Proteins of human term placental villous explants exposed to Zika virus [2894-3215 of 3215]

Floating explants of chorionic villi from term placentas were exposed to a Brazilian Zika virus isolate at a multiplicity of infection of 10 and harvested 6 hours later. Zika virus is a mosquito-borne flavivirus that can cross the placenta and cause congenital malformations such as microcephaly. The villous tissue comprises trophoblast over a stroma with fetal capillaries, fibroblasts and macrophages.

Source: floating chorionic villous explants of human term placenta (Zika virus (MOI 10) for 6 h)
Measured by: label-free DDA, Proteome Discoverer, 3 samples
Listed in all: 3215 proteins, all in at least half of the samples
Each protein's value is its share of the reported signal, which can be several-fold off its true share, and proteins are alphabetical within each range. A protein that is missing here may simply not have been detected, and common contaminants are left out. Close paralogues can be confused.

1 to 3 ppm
Short/branched chain specific acyl-CoA dehydrogenase, mitochondrial (ACADSB); Angiotensin-converting enzyme (ACE); Long-chain-fatty-acid--CoA ligase 1 (ACSL1); Adenylate kinase 4, mitochondrial (AK4); Aldehyde dehydrogenase 1A1 (ALDH1A1); UDP-N-acetylglucosamine transferase subunit ALG13 (ALG13); Dolichyl pyrophosphate Glc1Man9GlcNAc2 alpha-1,3-glucosyltransferase (ALG8); Protein AMBP (AMBP); Ankyrin repeat domain-containing protein 13A (ANKRD13A); Arf-GAP with Rho-GAP domain, ANK repeat and PH domain-containing protein 1 (ARAP1); Arfaptin-1 (ARFIP1); Rho guanine nucleotide exchange factor 7 (ARHGEF7); Arf-GAP with SH3 domain, ANK repeat and PH domain-containing protein 1 (ASAP1); Sarcoplasmic/endoplasmic reticulum calcium ATPase 3 (ATP2A3); BAG family molecular chaperone regulator 5 (BAG5); Bone morphogenetic protein 1 (BMP1); BRO1 domain-containing protein BROX (BROX); Transcription factor BTF3 homolog 4 (BTF3L4); Ester hydrolase C11orf54 (C11orf54); Uncharacterized protein C11orf96 (C11orf96); Complement C4-A (C4A); Voltage-dependent calcium channel subunit alpha-2/delta-1 (CACNA2D1); Cysteine--tRNA ligase, cytoplasmic (CARS1); Carbonyl reductase [NADPH] 3 (CBR3); Coiled-coil domain-containing protein 180 (CCDC180); CD2 antigen cytoplasmic tail-binding protein 2 (CD2BP2); Cell division cycle protein 16 homolog (CDC16); Cyclin-dependent kinase 3 (CDK3).
Chromodomain Y-like protein (CDYL); Chromodomain-helicase-DNA-binding protein 3 (CHD3); Cytosolic iron-sulfur assembly component 2B (CIAO2B); Creatine kinase B-type (CKB); Tetranectin (CLEC3B); Chloride intracellular channel protein 2 (CLIC2); Methylosome subunit pICln (CLNS1A); Lipid scramblase CLPTM1L (CLPTM1L); CCR4-NOT transcription complex subunit 2 (CNOT2); COP9 signalosome complex subunit 7b (COPS7B); Ubiquinone biosynthesis protein COQ9, mitochondrial (COQ9); Copine-2 (CPNE2); Cleavage and polyadenylation specificity factor subunit 3 (CPSF3); Cysteine-rich motor neuron 1 protein (CRIM1); Homeobox protein cut-like 1 (CUX1); Cytochrome b-245 light chain (CYBA); CYFIP-related Rac1 interactor A (CYRIA); DDB1- and CUL4-associated factor 8 (DCAF8); Dynactin subunit 5 (DCTN5); DENN domain-containing protein 4C (DENND4C); Disks large homolog 3 (DLG3); DnaJ homolog subfamily B member 12 (DNAJB12); Dynamin-3 (DNM3); Ethylmalonyl-CoA decarboxylase (ECHDC1); Protein enabled homolog (ENAH); Glutamyl aminopeptidase (ENPEP); Band 4.1-like protein 1 (EPB41L1); Band 4.1-like protein 5 (EPB41L5).
Epidermal growth factor receptor kinase substrate 8 (EPS8); Endoplasmic reticulum-Golgi intermediate compartment protein 2 (ERGIC2); Suppressyn (ERVH48-1); Epithelial splicing regulatory protein 1 (ESRP1); Exocyst complex component 6B (EXOC6B); Exosome complex component RRP46 (EXOSC5); Tissue factor (F3); Coagulation factor IX (F9); Putative fatty acid-binding protein 5-like protein 3 (FABP5P3); Four and a half LIM domains protein 3 (FHL3); Follistatin-related protein 1 (FSTL1); GA-binding protein alpha chain (GABPA); GRB10-interacting GYF protein 2 (GIGYF2); Glutamate dehydrogenase 2, mitochondrial (GLUD2); Glia maturation factor beta (GMFB); Golgin subfamily A member 3 (GOLGA3); Golgin subfamily A member 7 (GOLGA7); Golgi integral membrane protein 4 (GOLIM4); Glycogen synthase kinase-3 alpha (GSK3A); GTP-binding protein 1 (GTPBP1); Holocytochrome c-type synthase (HCCS); Adenosine 5'-monophosphoramidase HINT3 (HINT3); Insulin-like growth factor 2 mRNA-binding protein 2 (IGF2BP2); Immunoglobulin heavy constant gamma 4 (IGHG4); Inositol polyphosphate 5-phosphatase K (INPP5K); IQ motif and SEC7 domain-containing protein 1 (IQSEC1); Integrin alpha-2 (ITGA2); Protein IWS1 homolog (IWS1).
Sickle tail protein homolog (KIAA1217); Importin subunit alpha-4 (KPNA3); Serine beta-lactamase-like protein LACTB, mitochondrial (LACTB); Ragulator complex protein LAMTOR2 (LAMTOR2); Transforming growth factor beta activator LRRC32 (LRRC32); Leucine-rich repeat-containing protein 40 (LRRC40); Lipolysis-stimulated lipoprotein receptor (LSR); Leucine zipper protein 1 (LUZP1); Lysophospholipase-like protein 1 (LYPLAL1); Amine oxidase [flavin-containing] B (MAOB); Mitochondrial antiviral-signaling protein (MAVS); Methyl-CpG-binding domain protein 3 (MBD3); DNA replication licensing factor MCM7 (MCM7); Microfibril-associated glycoprotein 4 (MFAP4); Melanoma inhibitory activity protein 2 (MIA2); Misshapen-like kinase 1 (MINK1); Myeloid cell nuclear differentiation antigen (MNDA); Molybdenum cofactor biosynthesis protein 1 (MOCS1); Myelin protein zero-like protein 1 (MPZL1); Large ribosomal subunit protein uL1m (MRPL1); Large ribosomal subunit protein uL15m (MRPL15); Large ribosomal subunit protein bL17m (MRPL17); Small ribosomal subunit protein mS22 (MRPS22); DNA mismatch repair protein Msh6 (MSH6); Metastasis-associated protein MTA1 (MTA1); Metastasis-associated protein MTA3 (MTA3); Mitochondrial fission regulator 1-like (MTFR1L); Phosphatidylinositol-3-phosphate phosphatase MTMR1 (MTMR1).
Multivesicular body subunit 12B (MVB12B); Nicastrin (NCSTN); NADH dehydrogenase [ubiquinone] 1 alpha subcomplex assembly factor 4 (NDUFAF4); NFU1 iron-sulfur cluster scaffold homolog, mitochondrial (NFU1); Nipped-B-like protein (NIPBL); NLR family member X1 (NLRX1); GTPase NRas (NRAS); Nik-related protein kinase (NRK); NudC domain-containing protein 1 (NUDCD1); Protein O-GlcNAcase (OGA); Olfactomedin-like protein 3 (OLFML3); Succinyl-CoA:3-ketoacid coenzyme A transferase 1, mitochondrial (OXCT1); RNA polymerase II-associated factor 1 homolog (PAF1); Partitioning defective 3 homolog (PARD3); Protein polybromo-1 (PBRM1); PDZ and LIM domain protein 4 (PDLIM4); Glycerol-3-phosphate phosphatase (PGP); GPI-anchor transamidase component PIGU (PIGU); Serine/threonine-protein kinase N2 (PKN2); Phospholipid transfer protein (PLTP); Plexin-B1 (PLXNB1); DNA-directed RNA polymerases I and III subunit RPAC1 (POLR1C); Peptidyl-prolyl cis-trans isomerase C (PPIC); Protein phosphatase 1 regulatory subunit 14A (PPP1R14A); Serine/threonine-protein phosphatase 4 regulatory subunit 1 (PPP4R1); Serine/threonine-protein phosphatase 6 catalytic subunit (PPP6C); Palmitoyl-protein thioesterase 1 (PPT1); cAMP-dependent protein kinase catalytic subunit beta (PRKACB).
Interferon-inducible double-stranded RNA-dependent protein kinase activator A (PRKRA); Pre-mRNA-splicing factor 38A (PRPF38A); Prostasin (PRSS8); Pregnancy-specific beta-1-glycoprotein 11 (PSG11); Prostaglandin reductase 3 (PTGR3); Prostaglandin G/H synthase 2 (PTGS2); Serine/threonine-protein phosphatase 2A activator (PTPA); Tyrosine-protein phosphatase non-receptor type 12 (PTPN12); Pumilio homolog 2 (PUM2); Partner of Y14 and mago (PYM1); Transcriptional regulator QRICH1 (QRICH1); Ras-related protein Rab-11A (RAB11A); Ras-related protein Rab-9A (RAB9A); Ran-binding protein 9 (RANBP9); Rap1 GTPase-GDP dissociation stimulator 1 (RAP1GDS1); Ras-related protein Rap-2c (RAP2C); Splicing factor 45 (RBM17); Replication factor C subunit 2 (RFC2); E3 ubiquitin-protein ligase RNF123 (RNF123); Replication protein A 32 kDa subunit (RPA2); Protein S100-A13 (S100A13); Serine incorporator 1 (SERINC1); SHC-transforming protein 1 (SHC1); Long-chain fatty acid transport protein 3 (SLC27A3); Schlafen family member 5 (SLFN5); Stromal membrane-associated protein 2 (SMAP2); SWI/SNF complex subunit SMARCC1 (SMARCC1); SWI/SNF-related matrix-associated actin-dependent regulator of chromatin subfamily D member 3 (SMARCD3).
Gamma-synuclein (SNCG); CMP-N-acetylneuraminate-beta-galactosamide-alpha-2,3-sialyltransferase 1 (ST3GAL1); Cohesin subunit SA-1 (STAG1); Signal transducing adapter molecule 1 (STAM); Synemin (SYNM); Transcription factor AP-2-beta (TFAP2B); Transcription factor AP-2 gamma (TFAP2C); THO complex subunit 1 (THOC1); Thrombospondin type-1 domain-containing protein 4 (THSD4); THUMP domain-containing protein 1 (THUMPD1); Thymocyte nuclear protein 1 (THYN1); Talin-2 (TLN2); Transmembrane protein 87A (TMEM87A); Tumor necrosis factor alpha-induced protein 8-like protein 2 (TNFAIP8L2); Mitochondrial import receptor subunit TOM34 (TOMM34); DNA topoisomerase I, mitochondrial (TOP1MT); Torsin-2A (TOR2A); Tumor protein D52 (TPD52); E3 ubiquitin-protein ligase TRIM56 (TRIM56); Thyroid receptor-interacting protein 11 (TRIP11); Transient receptor potential cation channel subfamily V member 2 (TRPV2); Transient receptor potential cation channel subfamily V member 4 (TRPV4); Transformation/transcription domain-associated protein (TRRAP); Gamma-tubulin complex component 2 (TUBGCP2); UDP-N-acetylhexosamine pyrophosphorylase-like protein 1 (UAP1L1); Ubiquitin-like modifier-activating enzyme 5 (UBA5); Ubiquitin-like modifier-activating enzyme 7 (UBA7); Ubiquitin-conjugating enzyme E2 variant 2 (UBE2V2).
UBX domain-containing protein 1 (UBXN1); UBX domain-containing protein 4 (UBXN4); Cytochrome b-c1 complex subunit 9 (UQCR10); Uroporphyrinogen decarboxylase (UROD); Vacuolar protein-sorting-associated protein 25 (VPS25); Vacuolar protein sorting-associated protein 26C (VPS26C); Vacuolar protein sorting-associated protein VTA1 homolog (VTA1); von Willebrand factor A domain-containing protein 5A (VWA5A); WD repeat and FYVE domain-containing protein 3 (WDFY3); WD repeat-containing protein 26 (WDR26); WD repeat-containing protein 82 (WDR82); Protein wntless homolog (WLS); Serine/threonine-protein kinase WNK1 (WNK1); Protein Wnt-2 (WNT2); Exportin-5 (XPO5); Zinc finger CCHC domain-containing protein 8 (ZCCHC8); Zinc finger protein 638 (ZNF638).

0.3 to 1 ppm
4-aminobutyrate aminotransferase, mitochondrial (ABAT); ATP-dependent translocase ABCB1 (ABCB1); 1-acyl-sn-glycerol-3-phosphate acyltransferase alpha (AGPAT1); Allograft inflammatory factor 1 (AIF1); Ankyrin repeat and LEM domain-containing protein 2 (ANKLE2); RNA helicase aquarius (AQR); Brefeldin A-inhibited guanine nucleotide-exchange protein 1 (ARFGEF1); Set1/Ash2 histone methyltransferase complex subunit ASH2 (ASH2L); Tether containing UBX domain for GLUT4 (ASPSCR1); Polyamine-transporting ATPase 13A3 (ATP13A3); Dual E2 ubiquitin-conjugating enzyme/E3 ubiquitin-protein ligase BIRC6 (BIRC6); Vesicle transport protein SEC20 (BNIP1); Lys-63-specific deubiquitinase BRCC36 (BRCC3); Caspase recruitment domain-containing protein 19 (CARD19); Chromobox protein homolog 1 (CBX1); Cdc42 effector protein 1 (CDC42EP1); Cyclin-dependent kinase 5 (CDK5); Complement factor B (CFB); Cytochrome c oxidase assembly factor 7 (COA7); Collagen alpha-3(V) chain (COL5A3); COMM domain-containing protein 7 (COMMD7); Quinone oxidoreductase-like protein 1 (CRYZL1); Tyrosine-protein kinase CSK (CSK); Cleavage stimulation factor subunit 2 tau variant (CSTF2T); Lysosomal protective protein (CTSA); Cathepsin G (CTSG); Disheveled-associated activator of morphogenesis 1 (DAAM1).
Drebrin (DBN1); m7GpppX diphosphatase (DCPS); Deoxyguanosine kinase, mitochondrial (DGUOK); Short-chain dehydrogenase/reductase 3 (DHRS3); ATP-dependent RNA helicase DHX29 (DHX29); Disks large-associated protein 4 (DLGAP4); Dystrophin (DMD); Protein Dr1 (DR1); Dual specificity protein phosphatase 12 (DUSP12); Exosome complex component RRP42 (EXOSC7); Fatty-acid amide hydrolase 1 (FAAH); Peptidyl-prolyl cis-trans isomerase FKBP7 (FKBP7); Lysosomal acid glucosylceramidase (GBA1); General transcription factor 3C polypeptide 1 (GTF3C1); Glucoside xylosyltransferase 1 (GXYLT1); Haloacid dehalogenase-like hydrolase domain-containing protein 2 (HDHD2); Interferon-induced 35 kDa protein (IFI35); Antiviral innate immune response effector IFIT1 (IFIT1); Integrator complex subunit 3 (INTS3); Importin-4 (IPO4); Interferon regulatory factor 2-binding protein 1 (IRF2BP1); Intersectin-2 (ITSN2); Kinesin-like protein KIF13B (KIF13B); Lipase maturation factor 2 (LMF2); Large ribosomal subunit protein uL11m (MRPL11); Large ribosomal subunit protein uL13m (MRPL13); Large ribosomal subunit protein uL29m (MRPL47).
Large ribosomal subunit protein mL51 (MRPL51); Metallothionein-1X (MT1X); Putative nascent polypeptide-associated complex subunit alpha-like protein (NACA4P); Nucleolar protein 3 (NOL3); Protocadherin-1 (PCDH1); Pleckstrin homology-like domain family B member 1 (PHLDB1); Phosphatidylinositol 3-kinase catalytic subunit type 3 (PIK3C3); Phosphatidylinositol 5-phosphate 4-kinase type-2 beta (PIP4K2B); Phosphatidylinositol 5-phosphate 4-kinase type-2 gamma (PIP4K2C); Phosphatidylserine decarboxylase proenzyme, mitochondrial (PISD); Pyruvate kinase PKLR (PKLR); 1-phosphatidylinositol 4,5-bisphosphate phosphodiesterase beta-1 (PLCB1); Plexin-D1 (PLXND1); Polymerase delta-interacting protein 2 (POLDIP2); DNA-directed RNA polymerase II subunit RPB3 (POLR2C); Protein phosphatase 1 regulatory subunit 12C (PPP1R12C); Protein phosphatase 1 regulatory subunit 21 (PPP1R21); Serine/threonine-protein kinase D2 (PRKD2); Glycogen phosphorylase, muscle form (PYGM); Rab-like protein 3 (RABL3); Rab-like protein 6 (RABL6); Ribonucleoprotein PTB-binding 1 (RAVER1); RNA-binding protein 12 (RBM12); RNA-binding protein 27 (RBM27); Mitochondrial Rho GTPase 2 (RHOT2); Myotubularin-related protein 5 (SBF1); Sentrin-specific protease 3 (SENP3).
Superkiller complex protein 2 (SKIC2); Spectrin beta chain, non-erythrocytic 2 (SPTBN2); Serine/threonine-protein kinase 38 (STK38); Syntaxin-18 (STX18); Tyrosine-protein kinase SYK (SYK); Antigen peptide transporter 2 (TAP2); T-box transcription factor TBX3 (TBX3); Tight junction-associated protein 1 (TJAP1); Serine/threonine-protein kinase tousled-like 1 (TLK1); Transmembrane protein 192 (TMEM192); Tenascin (TNC); Trafficking protein particle complex subunit 10 (TRAPPC10); Trafficking protein particle complex subunit 11 (TRAPPC11); Trafficking protein particle complex subunit 12 (TRAPPC12); Activating signal cointegrator 1 (TRIP4); Ubiquilin-2 (UBQLN2); Vacuolar protein sorting-associated protein 26B (VPS26B); Vesicle transport through interaction with t-SNAREs homolog 1B (VTI1B); von Willebrand factor A domain-containing protein 8 (VWA8); WD repeat-containing protein 37 (WDR37); Zinc finger CCCH domain-containing protein 18 (ZC3H18); Protein ZNRD2 (ZNRD2).

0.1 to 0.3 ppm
Caspase-7 (CASP7); COP9 signalosome complex subunit 7a (COPS7A); Dedicator of cytokinesis protein 8 (DOCK8); EH domain-binding protein 1-like protein 1 (EHBP1L1); Signal-induced proliferation-associated 1-like protein 1 (SIPA1L1); WD repeat-containing protein 91 (WDR91).